Homo sapiens CAMP, Cathelicidin antimicrobial peptide

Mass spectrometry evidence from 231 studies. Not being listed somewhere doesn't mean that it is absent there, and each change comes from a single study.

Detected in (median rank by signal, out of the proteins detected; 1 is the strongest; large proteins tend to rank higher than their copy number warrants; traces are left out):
• vertebra | #18 of 5700 (1 study)
• pelvis | #19 of 5400 (1 study)
• blood neutrophils | #26 of 3500 (10 studies, middle half 20 to 40)
• vertebra bone marrow | #34 of 5400 (1 study)
• pelvis bone marrow | #45 of 5500 (1 study)
• low-density neutrophils | #57 of 3100 (1 study)
• neutrophils | #56 of 2900 (5 studies, 16 to 110)
• semen | #42 of 1300 (2 studies, 20 to 65)
• seminal plasma | #32 of 460 (2 studies, 22 to 42)
• skull bone marrow | #100 of 4300 (1 study)
• skull | #100 of 4200 (2 studies, 37 to 170)
• surgical drain fluid | #66 of 1700 (1 study)
• drain fluid | #94 of 1500 (1 study)
• sperm | #130 of 2400 (8 studies, middle half 59 to 310)
• sputum | #110 of 1400 (4 studies, 30 to 900)
• blood | #170 of 3400 (1 study)
• gingival crevicular fluid (Homo sapiens with microbial community) | #150 of 2500 (1 study)
• occipital artery | #240 of 4200 (1 study)
• salivary gland stones | #56 of 190 (2 studies, 43 to 68)
• uterine fluid | #200 of 2400 (1 study)
• white blood cells | #190 of 2100 (2 studies, 26 to 360)
• wound fluid | #120 of 750 (1 study)
• carotid atherosclerotic plaque | #310 of 4400 (1 study)
• head and neck squamous cell carcinoma tumor | #450 of 9200 (1 study)
• gingival crevicular fluid | #140 of 880 (1 study)
• kidney stone | #98 of 400 (1 study)
• nasal secretions | #180 of 1400 (1 study)
• dental plaque (microbial community with Homo sapiens) | #260 of 2500 (1 study)
• bronchoalveolar lavage fluid | #310 of 3300 (2 studies, 250 to 360)
• rectal cancer | #360 of 4000 (1 study)
• cerebrospinal fluid (Homo sapiens with Streptococcus pneumoniae) | #76 of 160 (1 study)
• synovial fluid | #130 of 490 (1 study)
• thrombus | #300 of 2300 (1 study)
• leukocytes | #190 of 880 (1 study)
• temporal artery | #440 of 4200 (1 study)
• mural thrombus | #290 of 1700 (1 study)
• synovial fibroblasts | #350 of 2200 (1 study)
• saliva | #230 of 770 (11 studies, middle half 170 to 340)
• intervertebral disc (Homo sapiens with Mycobacterium tuberculosis) | #370 of 1400 (1 study)
• urine | #440 of 1700 (8 studies, middle half 420 to 560)
• saliva (microbial community with Homo sapiens) | #360 of 1100 (1 study)
• ocular surface | #450 of 1600 (1 study)
• intestine | #540 of 2200 (1 study)
• skeletal muscle interstitial fluid | #230 of 380 (1 study)
• colon | #830 of 4800 (3 studies, 660 to 1800)
• blood plasma | #270 of 500 (17 studies, middle half 260 to 320)
• cervix | #260 of 460 (1 study)
• liver metastasis | #1100 of 7000 (1 study)
• blood serum | #280 of 440 (9 studies, middle half 280 to 320)
• lung alveoli | #600 of 1700 (1 study)
• pancreatic tumor | #1300 of 7600 (3 studies, 800 to 2000)
• pancreatic stroma | #700 of 2000 (1 study)
• umbilical cord blood | #760 of 2200 (1 study)
• lung | #1100 of 4400 (6 studies, 720 to 1600)
• bile duct | #490 of 880 (1 study)
• stratum corneum | #1000 of 3500 (1 study)
• intervertebral disc | #640 of 1400 (1 study)
• sonicate fluid | #780 of 1900 (2 studies, 390 to 1200)
• intermediate monocytes | #1200 of 4100 (1 study)
• meninges | #1100 of 3100 (1 study)
• tear fluid | #1100 of 3000 (5 studies, 320 to 1600)
• skin | #1200 of 3400 (3 studies, 1200 to 1800)
• follicular fluid | #660 of 980 (1 study)
• melanoma | #1700 of 6100 (2 studies, 1100 to 2300)
• alveoli | #820 of 1400 (1 study)
• decidua | #960 of 1900 (1 study)
• tumor interstitial fluid | #1100 of 2200 (1 study)
• subcutaneous adipose tissue | #1600 of 4800 (2 studies, 1300 to 1900)
• distal colon | #960 of 1600 (1 study)
• colon submucosa/wall | #1400 of 3000 (1 study)
• bone marrow plasma cells | #1800 of 4900 (2 studies, 1500 to 2100)
• peripheral blood mononuclear cells | #2000 of 6300 (2 studies, 630 to 3500)
• metastatic tumor | #1200 of 2100 (1 study)
• glioblastoma | #1800 of 4300 (2 studies, 1200 to 2300)
• exocrine pancreas parenchyma | #1400 of 2500 (1 study)
• thoracic aorta | #2400 of 6800 (1 study)
• colorectal tumor | #2100 of 5100 (4 studies, 830 to 2100)
• carotid artery | #1400 of 2200 (1 study)
• T cells | #1900 of 4000 (1 study)
• fibroblastic foci | #1600 of 2700 (1 study)
• adrenal gland | #2600 of 6900 (2 studies, 1900 to 3300)
• urinary bladder | #2200 of 4600 (1 study)
• craniopharyngioma | #2300 of 5300 (1 study)
• nasal mucosa | #2000 of 4000 (1 study)
• prostate | #1600 of 2500 (1 study)
• lung tumor | #2700 of 6600 (3 studies, 1300 to 3400)
• epithelium overlying fibroblastic foci | #1700 of 2500 (1 study)
• liver | #2400 of 4900 (13 studies, middle half 2100 to 3000)
• tumor | #2700 of 6200 (1 study)
• metastatic pancreatic ductal adenocarcinoma tumor | #3000 of 7000 (1 study)
• anterior lens capsule | #2700 of 5500 (1 study)
• oral squamous cell carcinoma | #2500 of 4600 (1 study)
• ovarian carcinoma | #2600 of 4400 (1 study)
• mobilized peripheral blood CD34+ cells | #3800 of 8300 (1 study)
• Burkitt lymphoma tumor | #2900 of 4900 (1 study)
• pleura | #3200 of 5500 (1 study)
• kidney tubules | #3200 of 5000 (1 study)
• medulloblastoma | #4200 of 8200 (1 study)
• medulloblastoma tumor | #4200 of 8300 (1 study)
• left ventricle | #3600 of 5600 (2 studies, 3300 to 4000)
• peripheral blood AML blasts | #3700 of 5500 (1 study)
• myocardium | #3900 of 6000 (1 study)
• ovarian tumor | #4600 of 7300 (3 studies, 2800 to 5600)
• breast | #4700 of 7300 (1 study)

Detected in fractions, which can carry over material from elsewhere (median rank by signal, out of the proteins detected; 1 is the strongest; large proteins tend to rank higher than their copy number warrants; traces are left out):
• neutrophils, culture medium | #5 of 45 (1 study)
• neutrophils, neutrophil extracellular traps | #19 of 400 (2 studies, 4 to 34)
• saliva, extracellular vesicles | #52 of 900 (2 studies, 39 to 66)
• blood plasma, extracellular vesicles (Homo sapiens with Leishmania infantum) | #65 of 300 (1 study)
• salivary pellicle, 3-min pellicle | #71 of 350 (1 study)
• neutrophils, cytosol | #96 of 450 (1 study)
• seminal plasma, extracellular vesicles | #120 of 720 (1 study)
• blood plasma, depleted of abundant proteins | #260 of 2200 (7 studies, 140 to 530)
• blood serum, depleted of abundant proteins | #180 of 660 (4 studies, 25 to 280)
• ascites, extracellular vesicles | #280 of 1500 (1 study)
• hemodialysis filter membrane eluate, eluate | #250 of 1000 (1 study)
• lung, soluble fraction | #380 of 2300 (1 study)
• blood plasma, extracellular vesicles | #290 of 1000 (2 studies, 160 to 430)

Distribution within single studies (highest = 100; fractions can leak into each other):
• Kupffer cells 100
• pelvis 100, vertebra 82, skull 35
• stromal vascular fraction 100, white adipose tissue 5, adipocytes 4

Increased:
• term vs second trimester gestation [extracellular vesicles isolated from human amniotic fluid]: 2.7x (n=6)
• Crohn's disease affected area vs control [ascending colon biopsies from pediatric patients]: 11x (n=32)
• bacterial infection vs viral infection [blood plasma of children, depleted of 12 abundant proteins]: 2.5x (n=38)
• 7 days storage vs immediate processing, citrate tube [large extracellular vesicles isolated from blood plasma of healthy adults]: 8.5x (n=3)
• complicated lesion vs healthy artery [human carotid artery tissue]: quantified only in Complicated lesion (n=5)
• complicated lesion vs atheromatous plaque [human carotid artery tissue]: quantified only in Complicated lesion (n=5)
• subarachnoid hemorrhage vs control [cerebrospinal fluid from human patients]: 3.8x (n=4)
• primary colorectal carcinoma vs normal adjacent mucosa [colon tissue of patients with metastatic colorectal cancer]: 2.9x (n=4)
• colorectal cancer tumor vs adjacent normal tissue [colon tissue from colorectal cancer patients]: 7.2x (n=45)
• neoplastic parenchyma vs histologically healthy acinar parenchyma [microdissected parenchymal regions of pancreas from pancreatic ductal adenocarcinoma patients]: 5.3x (n=9)
• aneurysm tissue without thrombus vs control aorta [infrarenal abdominal aorta tissue from human adults]: 39x (n=5)
• pancreatic ductal adenocarcinoma vs normal [formalin-fixed paraffin-embedded pancreas tissue from people]: 8.2x (n=9)
• skin incision vs contralateral non-incised skin [skin biopsies of human volunteers]: 28x (n=21)
• 2 days after wounding vs 1 day after wounding [full-thickness skin biopsies from leg wounds of healthy older adults]: 7.3x (n=14)
• 7 days after wounding vs 1 day after wounding [full-thickness skin biopsies from leg wounds of healthy older adults]: 3x (n=14)
• periprosthetic joint infection vs non-infectious arthroplasty failure [sonicate fluid from arthroplasty components removed at revision surgery from people]: 11x (n=24)
• postoperative leakage vs no leakage, day 3 after surgery [postoperative abdominal drain fluid from patients after pancreatic surgery]: 2.5x (n=14)
• endometrial cancer vs symptomatic controls without cancer [voided urine of symptomatic post-menopausal women]: 3.2x (n=49)
• reconditioning with whole blood vs decellularized [tissue-engineered human veins]: 3.3x (n=15)

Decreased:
• adrenocortical tumour vs normal adrenal tissue [adrenal gland tissue from children]: 3.1x (n=32)
• chronic granulomatous disease vs healthy [purified blood neutrophil granulocytes from humans]: 2.3x (n=5)
• 1 month after liposomal amphotericin B treatment vs active disease before treatment [plasma-derived extracellular vesicles from patients with visceral leishmaniasis]: 3.4x (n=3, technical repeats)
• COVID-19 patients vs healthy controls [high-abundance-protein-depleted serum from adult humans]: 1.6x (n=7)
• 3 months postpartum vs third trimester of pregnancy [serum from mothers in a mother-infant cohort]: 3.4x (n=22)
• triple-negative breast tumor vs matched adjacent non-tumor tissue [surgically resected breast tissue from patients with triple-negative breast cancer]: 1.6x (n=9)
• PAR2 agonist AC 264613 (100 µM, 3 h) vs untreated [neutrophil extracellular traps released by human blood neutrophils]: 5.8x (n=3)
• severe COVID-19 vs healthy [cytosol of blood neutrophils from people]: 8.6x (n=4)
• critical COVID-19 vs healthy [cytosol of blood neutrophils from people]: 14x (n=4)
• 10 µM TBBPA vs DMSO (4 days) [in vitro differentiated human SGBS adipocytes]: 2.4x (n=4)
• 10 µM TCBPA vs DMSO (4 days) [in vitro differentiated human SGBS adipocytes]: 2x (n=4)
• 10 µM TCBPS vs DMSO (4 days) [in vitro differentiated human SGBS adipocytes]: 1.9x (n=4)
• 10 µM TBBPA vs DMSO (8 days) [in vitro differentiated human SGBS adipocytes]: 2.5x (n=4)
• 10 µM TCBPA vs DMSO (8 days) [in vitro differentiated human SGBS adipocytes]: 1.8x (n=4)

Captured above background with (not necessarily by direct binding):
• streptolysin O pull-down vs GFP alone, plasma diluted to 50% [Strep-Tactin pull-downs from pooled human blood plasma]: quantified only in SLO 50% (n=3, technical repeats)

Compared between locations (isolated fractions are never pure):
• primary adipocytes vs stromal vascular fraction [Homo sapiens]: 21x lower (n=7)
• EV-rich SEC fraction vs bulk protein SEC fraction [Homo sapiens ascites]: 3.7x higher (n=12)
• immune-enriched vs tumor-enriched cellular neighborhood [archival FFPE triple-negative breast cancer tissue, laser-microdissected cellular neighborhoods]: 37x higher (n=4)
• isolated cerebral vessels vs bulk cortical tissue [cortical brain tissue of healthy adult humans]: quantified only in Isolated vessels (n=4)
• epithelium overlying fibroblastic foci vs IPF alveoli [laser-capture microdissected formalin-fixed lung tissue from humans]: 2.3x lower (n=11)
• fibroblastic foci vs IPF alveoli [laser-capture microdissected formalin-fixed lung tissue from humans]: 2.7x lower (n=12)
• low-density vs normal-density neutrophils, both from G-CSF-treated donors [Homo sapiens]: 38x lower (n=6)
• skull vs pelvis [Homo sapiens]: 2.3x lower (n=15)
• synovial fluid vs blood plasma [Homo sapiens]: 2.9x higher (n=9)
• whole adipose tissue vs stromal vascular fraction [Homo sapiens]: 19x lower (n=7)